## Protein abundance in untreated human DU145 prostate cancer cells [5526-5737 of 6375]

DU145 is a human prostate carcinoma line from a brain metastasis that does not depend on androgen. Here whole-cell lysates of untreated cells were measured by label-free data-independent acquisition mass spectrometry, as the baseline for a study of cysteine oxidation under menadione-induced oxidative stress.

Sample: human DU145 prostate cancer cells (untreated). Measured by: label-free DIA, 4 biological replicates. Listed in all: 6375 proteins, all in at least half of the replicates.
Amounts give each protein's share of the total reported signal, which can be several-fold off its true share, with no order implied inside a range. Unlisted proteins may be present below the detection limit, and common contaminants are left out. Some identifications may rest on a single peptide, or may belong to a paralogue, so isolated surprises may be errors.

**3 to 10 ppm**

| Gene name | Protein name |
| --- | --- |
| ABHD15 | Protein ABHD15 |
| ABHD17C | Alpha/beta hydrolase domain-containing protein 17C |
| ABHD4 | (Lyso)-N-acylphosphatidylethanolamine lipase |
| ACOX3 | Peroxisomal acyl-coenzyme A oxidase 3 |
| AGGF1 | Angiogenic factor with G patch and FHA domains 1 |
| AHDC1 | Transcription factor Gibbin |
| ALKBH3 | Alpha-ketoglutarate-dependent dioxygenase alkB homolog 3 |
| AP1M2 | AP-1 complex subunit mu-2 |
| AP4M1 | AP-4 complex subunit mu-1 |
| APAF1 | Apoptotic protease-activating factor 1 |
| ARHGAP19 | Rho GTPase-activating protein 19 |
| ARL15 | ADP-ribosylation factor-like protein 15 |
| ASAP1 | Arf-GAP with SH3 domain, ANK repeat and PH domain-containing protein 1 |
| BMAL1 | Basic helix-loop-helix ARNT-like protein 1 |
| BPTF | Nucleosome-remodeling factor subunit BPTF |
| BRD3 | Bromodomain-containing protein 3 |
| BTN2A1 | Butyrophilin subfamily 2 member A1 |
| C3orf38 | Uncharacterized protein C3orf38 |
| CAPN7 | Calpain-7 |
| CCND1 | G1/S-specific cyclin-D1 |
| CDC25C | M-phase inducer phosphatase 3 |
| CDK13 | Cyclin-dependent kinase 13 |
| CDKN2B | Cyclin-dependent kinase 4 inhibitor B |
| CDS2 | Phosphatidate cytidylyltransferase 2 |
| CETN3 | Centrin-3 |
| CHCHD6 | MICOS complex subunit MIC25 |
| CHID1 | Chitinase domain-containing protein 1 |
| CLEC3B | Tetranectin |
| CMC2 | COX assembly mitochondrial protein 2 homolog |
| CNNM3 | Metal transporter CNNM3 |
| CNOT4 | CCR4-NOT transcription complex subunit 4 |
| CNTN1 | Contactin-1 |
| COMMD1 | COMM domain-containing protein 1 |
| COMMD10 | COMM domain-containing protein 10 |
| CORO7 | Coronin-7 |
| CPEB4/CPEB2/CPEB3 | Cytoplasmic polyadenylation element-binding protein 4 |
| CREG1 | Protein CREG1 |
| CYP20A1 | Cytochrome P450 20A1 |
| CYREN | Cell cycle regulator of non-homologous end joining |
| DAB2IP | Disabled homolog 2-interacting protein |
| DCTN5 | Dynactin subunit 5 |
| DDR1 | Epithelial discoidin domain-containing receptor 1 |
| DECR2 | Peroxisomal 2,4-dienoyl-CoA reductase [(3E)-enoyl-CoA-producing] |
| DIP2A | Disco-interacting protein 2 homolog A |
| DMAC2 | Distal membrane-arm assembly complex protein 2 |
| DMAP1 | DNA methyltransferase 1-associated protein 1 |
| DOCK11 | Dedicator of cytokinesis protein 11 |
| DPH6 | Diphthine--ammonia ligase |
| DTNBP1 | Dysbindin |
| EEFSEC | Selenocysteine-specific elongation factor |
| EIF4EBP2 | Eukaryotic translation initiation factor 4E-binding protein 2 |
| EXD2 | Exonuclease 3'-5' domain-containing protein 2 |
| FAM76B | Protein FAM76B |
| FARP1 | FERM, ARHGEF and pleckstrin domain-containing protein 1 |
| FBXO6 | F-box only protein 6 |
| FBXW11 | F-box/WD repeat-containing protein 11 |
| FEM1B | Protein fem-1 homolog B |
| FHIP1B | FHF complex subunit HOOK-interacting protein 1B |
| FHIP2B | FHF complex subunit HOOK-interacting protein 2B |
| FKBP14 | Peptidyl-prolyl cis-trans isomerase FKBP14 |
| FKBPL | FK506-binding protein-like |
| FLCN | Folliculin |
| FNDC3A | Fibronectin type-III domain-containing protein 3A |
| GATAD1 | GATA zinc finger domain-containing protein 1 |
| GGA1 | ADP-ribosylation factor-binding protein GGA1 |
| GPS2 | G protein pathway suppressor 2 |
| GTPBP6 | Putative GTP-binding protein 6 |
| HOMER1 | Homer protein homolog 1 |
| HOMER2 | Homer protein homolog 2 |
| HPS5 | BLOC-2 complex member HPS5 |
| HPSE | Heparanase |
| HVCN1 | Voltage-gated hydrogen channel 1 |
| INTS10 | Integrator complex subunit 10 |
| INTS9 | Integrator complex subunit 9 |
| ITPRID2 | Protein ITPRID2 |
| KCTD21 | BTB/POZ domain-containing protein KCTD21 |
| KCTD3 | BTB/POZ domain-containing protein KCTD3 |
| KDM1B | Lysine-specific histone demethylase 2 |
| KDM3A | Lysine-specific demethylase 3A |
| KIF20B | Kinesin-like protein KIF20B |
| KIFAP3 | Kinesin-associated protein 3 |
| KLHL5 | Kelch-like protein 5 |
| KMT2A | Histone-lysine N-methyltransferase 2A |
| KMT2C | Histone-lysine N-methyltransferase 2C |
| KNL1 | Outer kinetochore KNL1 complex subunit KNL1 |
| LENG9 | Leukocyte receptor cluster member 9 |
| LMBRD2 | G-protein coupled receptor-associated protein LMBRD2 |
| LMTK2 | Serine/threonine-protein kinase LMTK2 |
| LPCAT2 | Lysophosphatidylcholine acyltransferase 2 |
| LPIN3 | Phosphatidate phosphatase LPIN3 |
| LRATD2 | Protein LRATD2 |
| MAFF | Transcription factor MafF |
| MAGED1 | Melanoma-associated antigen D1 |
| MAP2K7 | Dual specificity mitogen-activated protein kinase kinase 7 |
| MARCKS | Myristoylated alanine-rich C-kinase substrate |
| MARS2 | Methionine--tRNA ligase, mitochondrial |
| MDN1 | Midasin |
| MDP1 | Magnesium-dependent phosphatase 1 |
| MECP2 | Methyl-CpG-binding protein 2 |
| MELK | Maternal embryonic leucine zipper kinase |
| MEN1 | Menin |
| MMACHC | Cyanocobalamin reductase / alkylcobalamin dealkylase |
| MOSPD2 | Motile sperm domain-containing protein 2 |
| MREG | Melanoregulin |
| MROH1 | Maestro heat-like repeat-containing protein family member 1 |
| MROH6 | Maestro heat-like repeat-containing protein family member 6 |
| MRPL53 | Large ribosomal subunit protein mL53 |
| MRPS12 | Small ribosomal subunit protein uS12m |
| MSRB2 | Methionine-R-sulfoxide reductase B2, mitochondrial |
| MTFR1 | Mitochondrial fission regulator 1 |
| MTMR1 | Phosphatidylinositol-3-phosphate phosphatase MTMR1 |
| MTMR4 | Phosphatidylinositol-3,5-bisphosphate 3-phosphatase MTMR4 |
| MTSS2 | Protein MTSS 2 |
| MYCBP2 | E3 ubiquitin-protein ligase MYCBP2 |
| MYD88 | Myeloid differentiation primary response protein MyD88 |
| NDFIP2 | NEDD4 family-interacting protein 2 |
| NFAT5 | Nuclear factor of activated T-cells 5 |
| NFX1 | Transcriptional repressor NF-X1 |
| NHS | Actin remodeling regulator NHS |
| NTHL1 | Endonuclease III-like protein 1 |
| OBSL1 | Obscurin-like protein 1 |
| OR4N4C/OR4N5/OR4N4 | Olfactory receptor 4N4C |
| OTUD5 | OTU domain-containing protein 5 |
| P4HTM | Transmembrane prolyl 4-hydroxylase |
| PARS2 | Probable proline--tRNA ligase, mitochondrial |
| PAXIP1 | PAX-interacting protein 1 |
| PFKFB4 | 6-phosphofructo-2-kinase/fructose-2,6-bisphosphatase 4 |
| PGS1 | CDP-diacylglycerol--glycerol-3-phosphate 3-phosphatidyltransferase, mitochondrial |
| PIK3CB | Phosphatidylinositol 4,5-bisphosphate 3-kinase catalytic subunit beta isoform |
| PIMREG | Protein PIMREG |
| PKD2 | Polycystin-2 |
| PKP2 | Plakophilin-2 |
| PLEKHA1 | Pleckstrin homology domain-containing family A member 1 |
| PLEKHO2 | Pleckstrin homology domain-containing family O member 2 |
| PLLP | Plasmolipin |
| POLB | DNA polymerase beta |
| POLR3G | DNA-directed RNA polymerase III subunit RPC7 |
| POP4 | Ribonuclease P protein subunit p29 |
| PPCDC | Phosphopantothenoylcysteine decarboxylase |
| PPIP5K2 | Inositol hexakisphosphate and diphosphoinositol-pentakisphosphate kinase 2 |
| PPP1R12C | Protein phosphatase 1 regulatory subunit 12C |
| PPP1R9A | Neurabin-1 |
| PPP3CC | Serine/threonine-protein phosphatase 2B catalytic subunit gamma isoform |
| PRKD1 | Serine/threonine-protein kinase D1 |
| PRXL2C | Peroxiredoxin-like 2C |
| PSD3 | PH and SEC7 domain-containing protein 3 |
| PTPRJ | Receptor-type tyrosine-protein phosphatase eta |
| PTRH1 | Peptidyl-tRNA hydrolase |
| PYGO2 | Pygopus homolog 2 |
| RAB43 | Ras-related protein Rab-43 |
| RBM45 | RNA-binding protein 45 |
| RCAN1 | Calcipressin-1 |
| RFX5 | DNA-binding protein RFX5 |
| RMI1 | RecQ-mediated genome instability protein 1 |
| RNF2 | E3 ubiquitin-protein ligase RING2 |
| RNF220 | E3 ubiquitin-protein ligase RNF220 |
| RNF31 | E3 ubiquitin-protein ligase RNF31 |
| RSBN1L | Lysine-specific demethylase RSBN1L |
| RTL8C | Retrotransposon Gag-like protein 8C |
| RUNDC1 | RUN domain-containing protein 1 |
| SAP30 | Histone deacetylase complex subunit SAP30 |
| SCYL3 | Protein-associating with the carboxyl-terminal domain of ezrin |
| SECISBP2L | Selenocysteine insertion sequence-binding protein 2-like |
| SEMA7A | Semaphorin-7A |
| SIN3B | Paired amphipathic helix protein Sin3b |
| SLC12A2 | Solute carrier family 12 member 2 |
| SLC25A23 | Mitochondrial adenyl nucleotide antiporter SLC25A23 |
| SLC25A40 | Mitochondrial glutathione transporter SLC25A40 |
| SLC25A51 | Mitochondrial nicotinamide adenine dinucleotide transporter SLC25A51 |
| SLC35C1 | GDP-fucose transporter 1 |
| SMIM7 | Small integral membrane protein 7 |
| SMPDL3B | Acid sphingomyelinase-like phosphodiesterase 3b |
| SNX33 | Sorting nexin-33 |
| ST14 | Suppressor of tumorigenicity 14 protein |
| STK38L | Serine/threonine-protein kinase 38-like |
| SVIL | Supervillin |
| SYDE1 | Rho GTPase-activating protein SYDE1 |
| TAF7 | Transcription initiation factor TFIID subunit 7 |
| TANC2 | Protein TANC2 |
| TCF20 | Transcription factor 20 |
| TCF25 | Ribosome quality control complex subunit TCF25 |
| TEP1 | Telomerase protein component 1 |
| TERF2 | Telomeric repeat-binding factor 2 |
| TMEM126B | Complex I assembly factor TMEM126B, mitochondrial |
| TMEM259 | Membralin |
| TMUB2 | Transmembrane and ubiquitin-like domain-containing protein 2 |
| TOE1 | Target of EGR1 protein 1 |
| TP53I11 | Tumor protein p53-inducible protein 11 |
| TPRG1L | Tumor protein p63-regulated gene 1-like protein |
| TPST2 | Protein-tyrosine sulfotransferase 2 |
| TRMT11 | tRNA (guanine(10)-N(2))-methyltransferase TRMT11 |
| TRPM4 | Transient receptor potential cation channel subfamily M member 4 |
| TSC1 | Hamartin |
| TTC19 | Tetratricopeptide repeat protein 19, mitochondrial |
| TTC33 | Tetratricopeptide repeat protein 33 |
| TTF1 | Transcription termination factor 1 |
| TUBGCP5 | Gamma-tubulin complex component 5 |
| TYK2 | Non-receptor tyrosine-protein kinase TYK2 |
| TYSND1 | Peroxisomal leader peptide-processing protease |
| USP19 | Ubiquitin carboxyl-terminal hydrolase 19 |
| USP36 | Ubiquitin carboxyl-terminal hydrolase 36 |
| VKORC1 | Vitamin K epoxide reductase complex subunit 1 |
| VPS37B | Vacuolar protein sorting-associated protein 37B |
| WBP4 | WW domain-binding protein 4 |
| XYLB | Xylulose kinase |
| YBEY | Endoribonuclease YbeY |
| YEATS2 | YEATS domain-containing protein 2 |
| ZCCHC17 | Zinc finger CCHC domain-containing protein 17 |
| ZCCHC7 | Zinc finger CCHC domain-containing protein 7 |
| ZNF24 | Zinc finger protein 24 |
| ZNF451 | E3 SUMO-protein ligase ZNF451 |
| ZNF687 | Zinc finger protein 687 |